# Hsd17b7 3-keto-steroid reductase/17-beta-hydroxysteroid dehydrogenase 7, Rattus norvegicus [Q62904]

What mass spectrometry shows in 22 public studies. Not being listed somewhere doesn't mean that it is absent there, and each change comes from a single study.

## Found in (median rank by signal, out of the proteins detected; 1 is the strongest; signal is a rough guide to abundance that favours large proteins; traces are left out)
• PC12 cells [no. 960 of 3600 (1 study)]
• cultured neuronal cells [no. 1300 of 6300 (1 study)]
• spleen [no. 860 of 2600 (1 study)]
• bone marrow mesenchymal stromal cells [no. 2000 of 7300 (1 study)]
• liver [no. 1500 of 3400 (7 studies, 950 to 2000)]
• R28 cells [no. 1700 of 4200 (1 study)]
• kidney [no. 1600 of 2900 (1 study)]
• spinal cord [no. 3100 of 5500 (4 studies, 1800 to 4000)]
• trigeminal ganglion [no. 3000 of 4800 (1 study)]
• INS-1E cells [no. 5600 of 10000 (1 study)]

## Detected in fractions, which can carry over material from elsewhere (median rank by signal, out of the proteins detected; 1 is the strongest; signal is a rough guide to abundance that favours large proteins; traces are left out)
• liver, microsomes [no. 690 of 5400 (1 study)]

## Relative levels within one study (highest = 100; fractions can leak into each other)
• spleen 100, liver 78, kidney 25, brain 11
• angiotumoroids 100, tumor cell spheroids 58, microvascular fragment spheroids 26
• fractions of INS-1E cells: membranes 100, whole 40, nucleus 17

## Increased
• angiotumoroid (tumor cells plus microvascular fragments) vs tumor cell spheroid [angiotumoroids of primary rat breast tumor cells co-cultured with adipose-derived microvascular fragments in low-attachment culture vs spheroids of primary rat breast tumor cells grown in low-attachment culture]: 1.7× (n=4)
• angiotumoroid (tumor cells plus microvascular fragments) vs microvascular fragment spheroid [angiotumoroids of primary rat breast tumor cells co-cultured with adipose-derived microvascular fragments in low-attachment culture vs spheroids of rat adipose-derived microvascular fragments grown in low-attachment culture]: 3.9× (n=4)
• bile acid diet (1% w/w, 10 days) vs control diet [colonic epithelial cells isolated from male Wistar Munich rats]: 1.4× (n=5)
• 3 days of differentiation vs undifferentiated myoblasts [membrane-enriched fraction of rat L6 myoblast cell line differentiated into myotubes]: 1.6× (n=3)

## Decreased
• thapsigargin 200 nM (16 h) vs untreated [rat INS-1E insulinoma cells]: 1.5× (n=2)
• thapsigargin 200 nM (24 h) vs untreated [rat INS-1E insulinoma cells]: 1.7× (n=2)
• ZSF1 obese HFpEF vs WKY control [liver of rats]: 1.5× (n=5)

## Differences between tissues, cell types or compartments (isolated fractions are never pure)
• membrane fraction vs total lysate [Rattus norvegicus INS-1E cells]: 2× higher (n=3)
• liver vs brain [Rattus norvegicus]: 6.5× higher (n=8, technical repeats)